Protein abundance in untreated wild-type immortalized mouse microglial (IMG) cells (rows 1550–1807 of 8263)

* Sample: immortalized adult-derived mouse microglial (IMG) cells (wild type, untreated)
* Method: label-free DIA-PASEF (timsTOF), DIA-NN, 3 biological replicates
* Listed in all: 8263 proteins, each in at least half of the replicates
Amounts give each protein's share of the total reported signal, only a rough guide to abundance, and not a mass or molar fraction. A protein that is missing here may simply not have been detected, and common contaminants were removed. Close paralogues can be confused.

* Igsf3 – Immunoglobulin superfamily member 3; 0.013%
* Mpc2 – Mitochondrial pyruvate carrier 2; 0.013%
* Cdan1 – Codanin-1; 0.013%
* Celf1 – CUGBP Elav-like family member 1; 0.013%
* Cfdp1 – Craniofacial development protein 1; 0.013%
* Mitf – Microphthalmia-associated transcription factor; 0.013%
* Dmxl1 – DmX-like protein 1; 0.013%
* Lsm2 – U6 snRNA-associated Sm-like protein LSm2; 0.013%
* Gtf2f2 – General transcription factor IIF subunit 2; 0.013%
* Ccdc47 – PAT complex subunit CCDC47; 0.013%
* Maoa – Amine oxidase [flavin-containing] A; 0.013%
* Cpsf7 – Cleavage and polyadenylation specificity factor subunit 7; 0.013%
* Slc25a1 – Tricarboxylate transport protein, mitochondrial; 0.013%
* Cops8 – COP9 signalosome complex subunit 8; 0.013%
* Prpf4 – U4/U6 small nuclear ribonucleoprotein Prp4; 0.013%
* Rab32 – Ras-related protein Rab-32; 0.013%
* Iscu – Iron-sulfur cluster assembly enzyme ISCU; 0.013%
* Dennd4c – DENN domain-containing protein 4C; 0.013%
* Pspc1 – Paraspeckle component 1; 0.013%
* Abcb7 – Iron-sulfur clusters transporter ABCB7, mitochondrial; 0.013%
* Dnajc2 – DnaJ homolog subfamily C member 2; 0.013%
* Rnf126 – E3 ubiquitin-protein ligase RNF126; 0.013%
* Cd180 – CD180 antigen; 0.013%
* Tcf25 – Ribosome quality control complex subunit TCF25; 0.013%
* Fyn – Tyrosine-protein kinase Fyn; 0.013%
* Lactb2 – Endoribonuclease LACTB2; 0.013%
* Psmg3 – Proteasome assembly chaperone 3; 0.013%
* Rrp7a – Ribosomal RNA-processing protein 7 homolog A; 0.013%
* Pgm2 – Phosphopentomutase; 0.013%
* Ppan – Suppressor of SWI4 1 homolog; 0.013%
* Emc7 – Endoplasmic reticulum membrane protein complex subunit 7; 0.013%
* Ptrh2 – Peptidyl-tRNA hydrolase 2, mitochondrial; 0.013%
* Elp1 – Elongator complex protein 1; 0.013%
* Emc3 – ER membrane protein complex subunit 3; 0.013%
* Ddx56 – Probable ATP-dependent RNA helicase DDX56; 0.013%
* Nckap1l – Nck-associated protein 1-like; 0.013%
* Slc7a6 – Y+L amino acid transporter 2; 0.013%
* Srp54 – Signal recognition particle subunit SRP54; 0.013%
* Psmd9 – 26S proteasome non-ATPase regulatory subunit 9; 0.013%
* Skic8 – Superkiller complex protein 8; 0.013%
* Ptpa – Serine/threonine-protein phosphatase 2A activator; 0.013%
* Marcksl1 – MARCKS-related protein; 0.013%
* Gnpda1 – Glucosamine-6-phosphate deaminase 1; 0.013%
* Nubp2 – Cytosolic Fe-S cluster assembly factor NUBP2; 0.013%
* Manf – Mesencephalic astrocyte-derived neurotrophic factor; 0.013%
* Rab31 – Ras-related protein Rab-31; 0.013%
* Ufd1 – Ubiquitin recognition factor in ER-associated degradation protein 1; 0.013%
* Exosc9 – Exosome complex component RRP45; 0.013%
* Galk2 – N-acetylgalactosamine kinase; 0.013%
* Lrsam1 – E3 ubiquitin-protein ligase LRSAM1; 0.013%
* Dhcr7 – 7-dehydrocholesterol reductase; 0.013%
* Ttc27 – Tetratricopeptide repeat protein 27; 0.013%
* Abraxas2 – BRISC complex subunit Abraxas 2; 0.013%
* Mink1 – Misshapen-like kinase 1; 0.013%
* Necap2 – Adaptin ear-binding coat-associated protein 2; 0.013%
* Exosc3 – Exosome complex component RRP40; 0.013%
* Man2b1 – Lysosomal alpha-mannosidase; 0.013%
* Ubap2 – Ubiquitin-associated protein 2; 0.013%
* Cyc1 – Cytochrome c1, heme protein, mitochondrial; 0.013%
* Pabpn1 – Polyadenylate-binding protein 2; 0.013%
* Pgs1 – CDP-diacylglycerol--glycerol-3-phosphate 3-phosphatidyltransferase, mitochondrial; 0.013%
* Trnt1 – CCA tRNA nucleotidyltransferase 1, mitochondrial; 0.013%
* Mphosph10 – U3 small nucleolar ribonucleoprotein protein MPP10; 0.013%
* Lsm12 – Protein LSM12; 0.013%
* Znf106 – Zinc finger protein 106; 0.013%
* Nfu1 – NFU1 iron-sulfur cluster scaffold homolog, mitochondrial; 0.013%
* Dbi – Acyl-CoA-binding protein; 0.013%
* Cope – Coatomer subunit epsilon; 0.013%
* Snx12 – Sorting nexin-12; 0.013%
* Casp3 – Caspase-3; 0.013%
* Tcerg1 – Transcription elongation regulator 1; 0.013%
* Eed – Polycomb protein EED; 0.013%
* Rfc5 – Replication factor C subunit 5; 0.013%
* Tfg – TFG protein; 0.012%
* Cyba – Cytochrome b-245 light chain; 0.012%
* Psme1 – Proteasome activator complex subunit 1; 0.012%
* Calu – Calumenin; 0.012%
* Prrc2c – Protein PRRC2C; 0.012%
* Cul4b – Cullin-4B; 0.012%
* Urod – Uroporphyrinogen decarboxylase; 0.012%
* Syk – Tyrosine-protein kinase SYK; 0.012%
* Eif2b3 – Eukaryotic translation initiation factor 2B, subunit 3; 0.012%
* Ndufs4 – NADH dehydrogenase [ubiquinone] iron-sulfur protein 4, mitochondrial; 0.012%
* Mta1 – Metastasis-associated protein MTA1; 0.012%
* Dcaf13 – DDB1- and CUL4-associated factor 13; 0.012%
* Apbb1ip – Amyloid beta A4 precursor protein-binding family B member 1-interacting protein; 0.012%
* Pnpt1 – Polyribonucleotide nucleotidyltransferase 1, mitochondrial; 0.012%
* Son – Protein SON; 0.012%
* Ddx23 – RNA helicase; 0.012%
* B2m – Beta-2-microglobulin; 0.012%
* Ap1g1 – AP-1 complex subunit gamma-1; 0.012%
* Emc1 – ER membrane protein complex subunit 1; 0.012%
* Naa25 – N-alpha-acetyltransferase 25, NatB auxiliary subunit; 0.012%
* Tram1 – Translocating chain-associated membrane protein 1; 0.012%
* Gm11639 – Predicted gene 11639; 0.012%
* Pals2 – Protein PALS2; 0.012%
* Dnttip2 – Deoxynucleotidyltransferase terminal-interacting protein 2; 0.012%
* Nt5c3a – Cytosolic 5'-nucleotidase 3A; 0.012%
* Ppp1r7 – Protein phosphatase 1 regulatory subunit 7; 0.012%
* Gpd1l – Glycerol-3-phosphate dehydrogenase 1-like protein; 0.012%
* Wbp11 – WW domain-binding protein 11; 0.012%
* Ghitm – Growth hormone-inducible transmembrane protein; 0.012%
* Plpbp – Pyridoxal phosphate homeostasis protein; 0.012%
* Mrps34 – Small ribosomal subunit protein mS34; 0.012%
* Gemin5 – Gem-associated protein 5; 0.012%
* Spcs2 – Signal peptidase complex subunit 2; 0.012%
* Usp28 – Ubiquitin carboxyl-terminal hydrolase 28; 0.012%
* Acsl5 – Long-chain-fatty-acid--CoA ligase 5; 0.012%
* Enoph1 – Enolase-phosphatase E1; 0.012%
* Srp72 – Signal recognition particle subunit SRP72; 0.012%
* Pfkfb4 – 6-phosphofructo-2-kinase/fructose-2,6-bisphosphatase 4; 0.012%
* Hmox2 – Heme oxygenase 2; 0.012%
* Akt1 – RAC-alpha serine/threonine-protein kinase; 0.012%
* Twf2 – Twinfilin-2; 0.012%
* Grwd1 – Glutamate-rich WD repeat-containing protein 1; 0.012%
* Mak16 – Protein MAK16 homolog; 0.012%
* Txndc9 – Thioredoxin domain-containing protein 9; 0.012%
* Casp6 – Caspase-6; 0.012%
* Ndufa9 – NADH dehydrogenase [ubiquinone] 1 alpha subcomplex subunit 9, mitochondrial; 0.012%
* Nsdhl – Sterol-4-alpha-carboxylate 3-dehydrogenase, decarboxylating; 0.012%
* Eif2b5 – Translation initiation factor eIF2B subunit epsilon; 0.012%
* Abcb1b – ATP-dependent translocase ABCB1; 0.012%
* Naglu – Alpha-N-acetylglucosaminidase; 0.012%
* Oxsr1 – Serine/threonine-protein kinase OSR1; 0.012%
* Cpsf1 – Cleavage and polyadenylation specificity factor subunit 1; 0.012%
* Rbm12b2 – RNA-binding protein 12B-B; 0.012%
* Msmo1 – Methylsterol monooxygenase 1; 0.012%
* Gsdmd – Gasdermin-D; 0.012%
* Aimp2 – Aminoacyl tRNA synthase complex-interacting multifunctional protein 2; 0.012%
* Camk2d – Calcium/calmodulin-dependent protein kinase type II subunit delta; 0.012%
* Hspa14 – Heat shock 70 kDa protein 14; 0.012%
* Arhgap45 – Rho GTPase-activating protein 45; 0.012%
* Eepd1 – Endonuclease/exonuclease/phosphatase family domain-containing protein 1; 0.012%
* Dnm2 – Dynamin-2; 0.012%
* Hpcal1 – Hippocalcin-like protein 1; 0.012%
* Magt1 – Dolichyl-diphosphooligosaccharide--protein glycosyltransferase subunit MAGT1; 0.012%
* Smchd1 – Structural maintenance of chromosomes flexible hinge domain-containing protein 1; 0.012%
* Msh2 – DNA mismatch repair protein Msh2; 0.012%
* Derl1 – Derlin-1; 0.012%
* Ptpn1 – Tyrosine-protein phosphatase non-receptor type 1; 0.012%
* Alad – Delta-aminolevulinic acid dehydratase; 0.012%
* Cep170 – Centrosomal protein of 170 kDa; 0.012%
* Ddx54 – ATP-dependent RNA helicase DDX54; 0.012%
* Nras – GTPase NRas; 0.012%
* Dnajc11 – DnaJ homolog subfamily C member 11; 0.012%
* Pds5a – Sister chromatid cohesion protein PDS5 homolog A; 0.012%
* Septin9 – Septin-9; 0.012%
* Chlsn – Cholesin; 0.012%
* Picalm – Phosphatidylinositol-binding clathrin assembly protein; 0.012%
* Arhgef2 – Rho guanine nucleotide exchange factor 2; 0.012%
* Flnb – Filamin-B; 0.012%
* Nol6 – Nucleolar protein 6; 0.012%
* Pmfbp1 – Polyamine-modulated factor 1-binding protein 1; 0.012%
* Myo1f – Unconventional myosin-If; 0.012%
* Ctps2 – CTP synthase 2; 0.012%
* Pno1 – RNA-binding protein PNO1; 0.012%
* Kctd12 – BTB/POZ domain-containing protein KCTD12; 0.012%
* Snx9 – Sorting nexin-9; 0.012%
* Ap2a2 – AP-2 complex subunit alpha-2; 0.012%
* Atg3 – Ubiquitin-like-conjugating enzyme ATG3; 0.012%
* Rmdn2 – Regulator of microtubule dynamics protein 2; 0.012%
* Tep1 – Telomerase protein component 1; 0.012%
* Tsnax – Translin-associated protein X; 0.012%
* Rwdd1 – RWD domain-containing protein 1; 0.012%
* Prkar2a – cAMP-dependent protein kinase type II-alpha regulatory subunit; 0.012%
* Pdhx – Pyruvate dehydrogenase protein X component, mitochondrial; 0.012%
* Swt1 – Transcriptional protein SWT1; 0.012%
* Vasp – Vasodilator-stimulated phosphoprotein; 0.012%
* Washc5 – WASH complex subunit 5; 0.012%
* Ciao1 – Probable cytosolic iron-sulfur protein assembly protein CIAO1; 0.012%
* Ppat – Amidophosphoribosyltransferase; 0.012%
* Skp1 – S-phase kinase-associated protein 1; 0.012%
* Trim25 – E3 ubiquitin/ISG15 ligase TRIM25; 0.012%
* Sec23ip – SEC23-interacting protein; 0.012%
* Esf1 – ESF1 homolog; 0.012%
* Timm23 – Mitochondrial import inner membrane translocase subunit Tim23; 0.012%
* Wdr46 – WD repeat-containing protein 46; 0.012%
* Adarb1 – Double-stranded RNA-specific editase 1; 0.012%
* Zc3h15 – Zinc finger CCCH domain-containing protein 15; 0.012%
* Rbm17 – Splicing factor 45; 0.012%
* Supt5h – Transcription elongation factor SPT5; 0.012%
* Smyd5 – Protein-lysine N-trimethyltransferase SMYD5; 0.012%
* Arhgef6 – Rho guanine nucleotide exchange factor 6; 0.012%
* Slc25a24 – Mitochondrial adenyl nucleotide antiporter SLC25A24; 0.012%
* Pfdn4 – Prefoldin subunit 4; 0.012%
* Gnas – Guanine nucleotide-binding protein G(s) subunit alpha isoforms XLas; 0.012%
* Pelp1 – Proline-, glutamic acid- and leucine-rich protein 1; 0.012%
* Cdc5l – Cell division cycle 5-like protein; 0.012%
* Ctnnd1 – Catenin delta-1; 0.012%
* Trmt112 – Multifunctional methyltransferase subunit TRM112-like protein; 0.012%
* Xpo5 – Exportin-5; 0.012%
* Xpnpep1 – Xaa-Pro aminopeptidase 1; 0.012%
* Acap2 – Arf-GAP with coiled-coil, ANK repeat and PH domain-containing protein 2; 0.012%
* Srp14 – Signal recognition particle 14 kDa protein; 0.012%
* Tmlhe – Trimethyllysine dioxygenase, mitochondrial; 0.011%
* Mrpl19 – Large ribosomal subunit protein bL19m; 0.011%
* Tmco1 – Calcium load-activated calcium channel; 0.011%
* Cacul1 – CDK2-associated and cullin domain-containing protein 1; 0.011%
* Sbno1 – Protein strawberry notch homolog 1; 0.011%
* Jmjd8 – JmjC domain-containing protein 8; 0.011%
* Bud31 – Protein BUD31 homolog; 0.011%
* Cbfb – Core-binding factor subunit beta; 0.011%
* U2surp – U2 snRNP-associated SURP motif-containing protein; 0.011%
* Rbm25 – RNA-binding protein 25; 0.011%
* Ctsl – Procathepsin L; 0.011%
* Dnpep – Aspartyl aminopeptidase; 0.011%
* Exosc4 – Exosome complex component RRP41; 0.011%
* Golga4 – Golgin subfamily A member 4; 0.011%
* Znf207 – BUB3-interacting and GLEBS motif-containing protein ZNF207; 0.011%
* Stxbp3 – Syntaxin-binding protein 3; 0.011%
* Nfs1 – Cysteine desulfurase; 0.011%
* Sart3 – Spliceosome associated factor 3, U4/U6 recycling protein; 0.011%
* Prpf6 – Pre-mRNA-processing factor 6; 0.011%
* Uso1 – General vesicular transport factor p115; 0.011%
* Npepl1 – Probable aminopeptidase NPEPL1; 0.011%
* Cebpz – CCAAT/enhancer-binding protein zeta; 0.011%
* Ampd2 – AMP deaminase 2; 0.011%
* Sacm1l – Phosphatidylinositol-3-phosphatase SAC1; 0.011%
* Clip1 – CAP-Gly domain-containing linker protein 1; 0.011%
* Taok3 – Serine/threonine-protein kinase TAO3; 0.011%
* Tmem205 – Transmembrane protein 205; 0.011%
* Tmed4 – Transmembrane emp24 domain-containing protein 4; 0.011%
* Nek9 – Serine/threonine-protein kinase Nek9; 0.011%
* Slk – STE20-like serine/threonine-protein kinase; 0.011%
* Prpf3 – U4/U6 small nuclear ribonucleoprotein Prp3; 0.011%
* Cnpy2 – Protein canopy homolog 2; 0.011%
* Tm9sf2 – Transmembrane 9 superfamily member 2; 0.011%
* Acod1 – Cis-aconitate decarboxylase; 0.011%
* Cyria – CYFIP-related Rac1 interactor A; 0.011%
* Cab39 – Calcium-binding protein 39; 0.011%
* Exoc3 – Exocyst complex component 3; 0.011%
* Topbp1 – DNA topoisomerase 2-binding protein 1; 0.011%
* Wdr6 – tRNA (34-2'-O)-methyltransferase regulator WDR6; 0.011%
* Ykt6 – Synaptobrevin homolog YKT6; 0.011%
* Dhodh – Dihydroorotate dehydrogenase (quinone), mitochondrial; 0.011%
* Rcl1 – RNA 3'-terminal phosphate cyclase-like protein; 0.011%
* Glyr1 – Cytokine-like nuclear factor N-PAC; 0.011%
* Ptgr1 – Prostaglandin reductase 1; 0.011%
* Nek7 – Serine/threonine-protein kinase Nek7; 0.011%
* Eif2b4 – Translation initiation factor eIF2B subunit delta; 0.011%
* Rps15 – Small ribosomal subunit protein uS19; 0.011%
* Ncaph – Condensin complex subunit 2; 0.011%
* Plrg1 – Pleiotropic regulator 1; 0.011%
* Gtf2i – General transcription factor II-I; 0.011%
* Chtop – Chromatin target of PRMT1 protein; 0.011%
* Edc4 – Enhancer of mRNA-decapping protein 4; 0.011%
* Dab2 – Disabled homolog 2; 0.011%
* Arglu1 – Arginine and glutamate-rich protein 1; 0.011%
* Stat1 – Signal transducer and activator of transcription 1; 0.011%
* Ercc3 – General transcription and DNA repair factor IIH helicase/translocase subunit XPB; 0.011%
* Mapkapk2 – MAP kinase-activated protein kinase 2; 0.011%
* Agpat5 – 1-acyl-sn-glycerol-3-phosphate acyltransferase epsilon; 0.011%
* Pygb – Glycogen phosphorylase, brain form; 0.011%
* Frg1 – Protein FRG1; 0.011%
* Cisd2 – CDGSH iron-sulfur domain-containing protein 2; 0.011%
* Hacd3 – Very-long-chain (3R)-3-hydroxyacyl-CoA dehydratase 3; 0.011%
* Glb1 – Beta-galactosidase; 0.011%
* Btk – Tyrosine-protein kinase BTK; 0.011%